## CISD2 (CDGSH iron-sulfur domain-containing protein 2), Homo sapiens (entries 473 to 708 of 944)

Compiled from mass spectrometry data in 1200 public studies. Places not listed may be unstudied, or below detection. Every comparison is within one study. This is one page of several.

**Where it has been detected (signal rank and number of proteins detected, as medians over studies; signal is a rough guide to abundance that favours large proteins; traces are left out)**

- SKOV3-IP1 cells | rank 2200 of 6300 (1 study)
- LN-18 cells | rank 1300 of 2300 (1 study)
- MIA PaCa-2 cells | rank 2200 of 6100 (9 studies, middle half 1900 to 2400)
- kidney cortex | rank 1900 of 4600 (2 studies, 1400 to 2400)
- mesenchymal stem cells | rank 2000 of 5100 (4 studies, 850 to 3800)
- NCI-H292 cells | rank 1300 of 2000 (1 study)
- IGROV1 cells | rank 2000 of 5200 (1 study)
- T47D cells | rank 1900 of 4700 (6 studies, 750 to 2800)
- THP-1 cells (Homo sapiens with Semliki Forest virus) | rank 2000 of 4900 (1 study)
- BT-20 cells | rank 2200 of 6000 (2 studies, 1800 to 2600)
- SD-1 cells | rank 2200 of 5700 (1 study)
- KYSE-270 cells | rank 2600 of 8300 (1 study)
- left ventricle | rank 2000 of 5000 (5 studies, 930 to 2400)
- KURAMOCHI cells | rank 2000 of 5100 (1 study)
- AML cells | rank 2200 of 5800 (4 studies, 650 to 3800)
- cardiac organoids | rank 2100 of 5200 (2 studies, 1200 to 3000)
- EA.hy926 cells | rank 2600 of 7900 (2 studies, 2200 to 2900)
- SNU-423 cells | rank 2300 of 6600 (1 study)
- adrenal gland | rank 2300 of 6300 (3 studies, 950 to 3500)
- occipital cortex | rank 1800 of 3800 (1 study)
- HepaRG cells | rank 1400 of 2300 (2 studies, 1200 to 1500)
- ovarian carcinoma | rank 1900 of 4400 (1 study)
- gingival fibroblasts (Homo sapiens with Human alphaherpesvirus 1) | rank 2100 of 5200 (1 study)
- Kasumi-1 cells | rank 2100 of 5200 (2 studies, 1600 to 2600)
- Panc 10.05 cells | rank 2200 of 5500 (1 study)
- CD8+ T cell clones | rank 1600 of 2800 (1 study)
- medulloblastoma tumor | rank 2700 of 8300 (1 study)
- cardiac fibroblasts | rank 1800 of 3900 (1 study)
- adipose tissue mast cells | rank 1600 of 3000 (1 study)
- nasal epithelium ALI culture (Homo sapiens with Severe acute respiratory syndrome coronavirus 2) | rank 1900 of 4300 (1 study)
- blood outgrowth endothelial cells | rank 2700 of 8300 (1 study)
- OVCAR-8 cells | rank 2300 of 6300 (2 studies, 2100 to 2600)
- pheochromocytoma cells | rank 1800 of 3600 (1 study)
- HBLAK cells | rank 1400 of 2400 (1 study)
- HK-2 cells | rank 2000 of 4600 (2 studies, 930 to 3100)
- LNCaP-abl cells | rank 1300 of 1900 (1 study)
- Ewing sarcoma xenograft tumors (Homo sapiens with Mus musculus) | rank 2200 of 5600 (1 study)
- PC-3 and PC-3M cells | rank 1500 of 2600 (1 study)
- paraganglioma | rank 1700 of 3500 (1 study)
- hippocampus | rank 1900 of 4100 (4 studies, 1200 to 3500)
- cultured adipocytes | rank 2300 of 6000 (1 study)
- AsPC-1 cells | rank 2400 of 6700 (1 study)
- sonicate fluid | rank 1600 of 2700 (1 study)
- A549-ACE2 cells | rank 2300 of 5700 (3 studies, 1900 to 3900)
- skeletal muscle | rank 1900 of 4200 (5 studies, 710 to 2300)
- CD4+CCR6+ T cells | rank 2100 of 5000 (1 study)
- astrocytes | rank 2200 of 5600 (1 study)
- GP2d cells | rank 2400 of 6200 (1 study)
- nasal epithelium ALI culture | rank 2000 of 4300 (1 study)
- MKN cells | rank 1400 of 2200 (1 study)
- prefrontal cortex | rank 2800 of 8500 (1 study)
- Caki-2 cells | rank 1700 of 3300 (1 study)
- urothelial tumoroids | rank 1900 of 3800 (1 study)
- pancreatic tumor stroma | rank 1300 of 1900 (1 study)
- HPNE cells | rank 2200 of 4900 (1 study)
- dentate gyrus | rank 2100 of 4900 (1 study)
- MUTZ-3 cells | rank 2000 of 4200 (1 study)
- induced regulatory T cells | rank 1800 of 3500 (1 study)
- HBEC3-KT cells | rank 2100 of 4600 (1 study)
- PEER cells | rank 1800 of 3400 (1 study)
- H226 cells | rank 1700 of 3100 (1 study)
- pancreatic stroma | rank 2300 of 5300 (1 study)
- WaGa cells (Homo sapiens with Merkel cell polyomavirus) | rank 2000 of 4200 (1 study)
- 1411H cells | rank 1400 of 2100 (1 study)
- Patu-T cells | rank 1600 of 2800 (1 study)
- MRC-5 cells | rank 2100 of 4700 (2 studies, 1300 to 3000)
- skin mast cells | rank 1700 of 2900 (1 study)
- THP-1 cells (Homo sapiens with Mycobacterium marinum) | rank 1700 of 3100 (1 study)
- HPAF-II cells | rank 1600 of 2700 (3 studies, 760 to 1900)
- fibroblasts (Homo sapiens with human cytomegalovirus) | rank 2500 of 6600 (1 study)
- keratinocytes | rank 2000 of 4000 (5 studies, 1500 to 2500)
- ileum | rank 1900 of 3500 (1 study)
- carotid atherosclerotic plaque | rank 2100 of 4400 (1 study)
- PeTa cells | rank 1900 of 3700 (1 study)
- pluripotent stem cells | rank 2400 of 5600 (1 study)
- tumor-associated macrophages | rank 2100 of 4700 (2 studies, 1100 to 3200)
- RPE1 cells | rank 2300 of 5100 (2 studies, 2200 to 2300)
- meibomian gland carcinoma cells | rank 1900 of 3800 (1 study)
- brain microvascular endothelial cells | rank 2300 of 5100 (4 studies, 1800 to 2700)
- U937 cells | rank 2300 of 5400 (6 studies, 1600 to 3000)
- HFFF-TERT fibroblasts (Homo sapiens with human cytomegalovirus) | rank 2400 of 5800 (1 study)
- skeletal muscle myotubes | rank 1900 of 3400 (2 studies, 1600 to 2100)
- placental villi (Homo sapiens with Zika virus) | rank 1800 of 3200 (1 study)
- trophoblast stem cells | rank 2300 of 5200 (2 studies, 2100 to 2600)
- JJN-3 cells | rank 3000 of 8400 (1 study)
- OCI cells | rank 1700 of 2900 (1 study)
- exocrine pancreas parenchyma | rank 1600 of 2500 (1 study)
- OCI-AML2 cells | rank 2400 of 5200 (2 studies, 2000 to 2700)
- H1975 cells | rank 1800 of 3000 (1 study)
- placental villi | rank 1900 of 3200 (1 study)
- U251 cells | rank 2400 of 5400 (3 studies, 1700 to 2500)
- myospheres | rank 1600 of 2500 (1 study)
- premotor cortex | rank 2000 of 3700 (1 study)
- iPSC-derived astrocytes (Homo sapiens with JC polyomavirus) | rank 2900 of 7600 (1 study)
- coronary artery endothelial cells | rank 2300 of 4800 (1 study)
- cortical organoids | rank 2300 of 4900 (3 studies, 1000 to 2800)
- frontal cortex | rank 2100 of 4100 (3 studies, 1800 to 2300)
- monocytes | rank 1800 of 3000 (3 studies, 1400 to 1900)
- TEX cells | rank 2700 of 6800 (1 study)
- cultured breast cell line | rank 2800 of 6900 (1 study)
- alveolar type 2 epithelial cells | rank 1700 of 2600 (1 study)
- T2 cells | rank 2300 of 4700 (1 study)
- MOLT-16 cells | rank 1900 of 3400 (1 study)
- HSMM-C3 cells | rank 2100 of 4100 (1 study)
- A549-ACE2 cells (Homo sapiens with Severe acute respiratory syndrome-related coronavirus) | rank 2500 of 5700 (1 study)
- right atrium | rank 2400 of 5200 (2 studies, 2100 to 2800)
- SUIT-2 cells | rank 1700 of 2500 (1 study)
- HFFF2 cells (Homo sapiens with Human betaherpesvirus 5) | rank 2800 of 6800 (1 study)
- trophectoderm stem cells | rank 1800 of 3000 (1 study)
- right ventricle myocardium | rank 1700 of 2600 (1 study)
- HaCaT cells (Homo sapiens with Human alphaherpesvirus 1) | rank 2600 of 5800 (1 study)
- HFFF-TERT fibroblasts (Homo sapiens with Vaccinia virus) | rank 2800 of 6900 (2 studies, 1800 to 3800)
- A549-ACE2 cells (Homo sapiens with Severe acute respiratory syndrome coronavirus 2) | rank 2500 of 5700 (3 studies, 2000 to 3700)
- soleus muscle | rank 2300 of 4700 (2 studies, 1300 to 3300)
- regulatory T cells | rank 1900 of 3100 (1 study)
- embryoid bodies | rank 2900 of 7200 (1 study)
- urothelial tumor cells | rank 2100 of 3700 (1 study)
- LX-2 cells | rank 2900 of 7300 (2 studies, 2700 to 3100)
- HFFF-TERT fibroblasts | rank 2800 of 6900 (2 studies, 1900 to 3800)
- left atrium | rank 2500 of 5300 (1 study)
- SNU-C5 cells (Homo sapiens with Escherichia coli) | rank 3300 of 9100 (1 study)
- dermal microvascular endothelial cells | rank 2800 of 6500 (1 study)
- Hep3B2.1-7 cells | rank 2800 of 6600 (1 study)
- JeKo-1 cells | rank 2600 of 5500 (1 study)
- lymphoma cell lines | rank 3300 of 9100 (1 study)
- Huh-7 Lunet cells | rank 1800 of 2700 (1 study)
- A673 cells | rank 2700 of 5900 (2 studies, 2400 to 3000)
- memory T cells | rank 2600 of 5500 (1 study)
- temporal lobe | rank 2200 of 3800 (1 study)
- thyroid gland | rank 2300 of 4100 (2 studies)
- MEL202 R625G-DEG cells | rank 3100 of 7900 (1 study)
- low-grade serous ovarian carcinoma cell lines | rank 2600 of 5500 (1 study)
- SK-MEL-239 cells | rank 2400 of 4700 (1 study)
- SCC61 cells | rank 2100 of 3300 (1 study)
- low-density neutrophils | rank 2000 of 3200 (1 study)
- HCCLM3 cells | rank 2700 of 5800 (1 study)
- ACHN cells | rank 2100 of 3400 (1 study)
- A-498 cells | rank 2600 of 5300 (2 studies, 2000 to 3300)
- breast | rank 2900 of 6600 (2 studies, 2600 to 3200)
- LOUCY cells | rank 2200 of 3600 (1 study)
- NT2-D1 cells | rank 2500 of 4800 (1 study)
- fibroblasts (Homo sapiens with Human betaherpesvirus 5) | rank 3000 of 6900 (1 study)
- A549 cells (Homo sapiens with Simian adenovirus Y25 with Severe acute respiratory syndrome coronavirus 2) | rank 2900 of 6400 (1 study)
- iPSC-derived podocytes | rank 2100 of 3400 (1 study)
- KARPAS-45 cells | rank 2100 of 3400 (1 study)
- giant cell tumor of bone cells | rank 3100 of 7000 (1 study)
- NCI-H1568 cells | rank 3100 of 7200 (1 study)
- CCRF-CEM cells | rank 2200 of 3600 (1 study)
- SNU-C5 cells | rank 3300 of 8000 (1 study)
- A549 cells (Homo sapiens with Human adenovirus C serotype 5) | rank 2800 of 5600 (1 study)
- AC16 cells (Homo sapiens with Severe acute respiratory syndrome coronavirus 2) | rank 2500 of 4400 (1 study)
- aortic smooth muscle cells | rank 2700 of 5300 (1 study)
- colon cancer cells | rank 2900 of 6100 (1 study)
- osteosarcoma cells | rank 3200 of 7100 (1 study)
- QH cells | rank 2200 of 3500 (1 study)
- frontal lobe | rank 2100 of 3000 (1 study)
- RERF-LC-KJ cells | rank 2200 of 3300 (1 study)
- SCC-25 cells | rank 2200 of 3300 (1 study)
- bone marrow mesenchymal progenitor cells | rank 2200 of 3500 (1 study)
- testis | rank 2900 of 5700 (1 study)
- SK-N-SH cells (Homo sapiens with Japanese encephalitis virus) | rank 2200 of 3200 (1 study)
- GSC456 glioblastoma stem cells | rank 3200 of 7000 (1 study)
- UPMD2 cells | rank 2200 of 3200 (1 study)
- osteoblasts | rank 3200 of 7100 (1 study)
- A1847 cells | rank 2600 of 4400 (1 study)
- bronchoalveolar lavage fluid | rank 2600 of 4600 (1 study)
- MRC-5 cells (Homo sapiens with Simian adenovirus Y25 with Severe acute respiratory syndrome coronavirus 2) | rank 3000 of 5900 (1 study)
- HSB-2 cells | rank 2200 of 3300 (1 study)
- UPMM3 cells | rank 2200 of 3200 (1 study)
- BT40 cells | rank 2600 of 4600 (1 study)
- Ewing sarcoma cells | rank 3300 of 7300 (1 study)
- C-28/I2 cells | rank 2400 of 3800 (1 study)
- SK-N-SH cells (Homo sapiens with West Nile virus) | rank 2200 of 3200 (1 study)
- Caki-1 cells | rank 2300 of 3400 (1 study)
- 1BR3-hTERT cells | rank 3400 of 7400 (1 study)
- lung microvascular endothelial cells | rank 2700 of 4600 (1 study)
- UM-UC-3 cells | rank 2500 of 4100 (2 studies, 2200 to 2900)
- pancreatic neuroendocrine neoplasm | rank 3300 of 7000 (1 study)
- LM2 cells | rank 3400 of 7400 (1 study)
- oral squamous cell carcinoma | rank 2700 of 4600 (1 study)
- coronary artery smooth muscle cells | rank 2500 of 3800 (1 study)
- naive T cells | rank 2900 of 5400 (1 study)
- bone marrow stromal stem cells | rank 2400 of 3700 (1 study)
- bone marrow mesenchymal stem cells | rank 3400 of 7100 (1 study)
- K029A cells | rank 3300 of 6600 (1 study)
- ovarian clear cell carcinoma cells | rank 3200 of 6100 (1 study)
- kidney tubulointerstitium | rank 3300 of 6800 (1 study)
- foreskin fibroblasts | rank 3500 of 7200 (1 study)
- organotypic epidermis | rank 3300 of 6700 (1 study)
- OCI-Ly1 cells | rank 3800 of 7900 (1 study)
- NALM-6 cells | rank 3900 of 8100 (1 study)
- luminal progenitor cells | rank 3300 of 5800 (1 study)
- midbrain organoids | rank 3500 of 6300 (1 study)
- SW1990 cells | rank 3700 of 7000 (1 study)
- entorhinal cortex | rank 3100 of 4800 (1 study)
- tumor | rank 3500 of 6200 (1 study)
- 143B cells | rank 3100 of 4500 (1 study)
- Burkitt lymphoma tumor | rank 3200 of 4900 (1 study)
- Flp-In T-REx 293 cells | rank 4300 of 8300 (1 study)
- CA1 region of hippocampus | rank 3500 of 5300 (1 study)
- VL-17A cells | rank 3800 of 6100 (1 study)
- HFFF2 cells | rank 4100 of 6700 (1 study)
- metastatic pancreatic ductal adenocarcinoma tumor | rank 4200 of 7000 (1 study)
- HFFF-TERT fibroblasts (Homo sapiens with Human betaherpesvirus 5) | rank 4500 of 7800 (1 study)
- Flp-In 293 cells | rank 4500 of 7700 (1 study)
- TIG-3 cells | rank 4300 of 6700 (1 study)
- urothelial cells | rank 4600 of 7500 (1 study)
- EGI-1 cells | rank 4000 of 5800 (1 study)
- urothelial cells (Homo sapiens with BK polyomavirus) | rank 4700 of 7500 (1 study)
- fibroblasts (Homo sapiens with Murine respirovirus) | rank 4700 of 7300 (1 study)
- SEM cells | rank 5300 of 8100 (1 study)
- renal proximal tubular epithelial cells (Homo sapiens with BK polyomavirus) | rank 5200 of 7500 (1 study)
- renal proximal tubular epithelial cells | rank 5200 of 7500 (1 study)
- mammary xenograft tumor (Homo sapiens with Mus musculus) | rank 5600 of 8100 (1 study)

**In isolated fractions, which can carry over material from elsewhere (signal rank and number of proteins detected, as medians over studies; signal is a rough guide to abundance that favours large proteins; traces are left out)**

- HEK293T cells, REEP5-positive ER membrane vesicles | rank 77 of 3700 (1 study)
- C91/PL cells, virions (Homo sapiens with Human T-lymphotropic virus 1) | rank 71 of 2100 (1 study)
- P493-6 cells, membranes | rank 86 of 2700 (1 study)
- SK-N-BE(2)-C cells, plasma membrane | rank 190 of 4900 (1 study)
- SK-N-AS cells, plasma membrane | rank 190 of 4400 (1 study)
- K562 cells, mitochondria insoluble fraction | rank 170 of 2700 (1 study)
- SHEP21N cells, membranes | rank 190 of 3200 (1 study)
- neuroblastoma xenograft, plasma membrane | rank 250 of 4300 (1 study)
- lung adenocarcinoma cell lines, membranes | rank 200 of 2200 (1 study)
- SUM159PT cells, lipid droplets | rank 110 of 620 (1 study)
- IMR-5 cells, plasma membrane | rank 310 of 4500 (1 study)
- MCF7 cells, membrane and organelle fraction | rank 200 of 1800 (1 study)
- HEK293F cells, microsomes | rank 280 of 3500 (1 study)
- NLF cells, plasma membrane | rank 330 of 4300 (1 study)
- NB-EBC1 cells, plasma membrane | rank 380 of 5000 (1 study)
- brain white matter, myelin | rank 360 of 4600 (1 study)
- NCI-H358 tumoroids, extracellular matrix extract | rank 300 of 2500 (1 study)
- HEK293T cells, mitochondria | rank 320 of 2800 (2 studies, 200 to 450)
- HEK293 cells, mitochondria | rank 450 of 5200 (4 studies, 200 to 700)
- THP-1 macrophages, lipid droplets | rank 250 of 1600 (1 study)
- 16HBE14o- cells, microvesicles | rank 420 of 3800 (1 study)
- red blood cells, membranes | rank 220 of 1100 (1 study)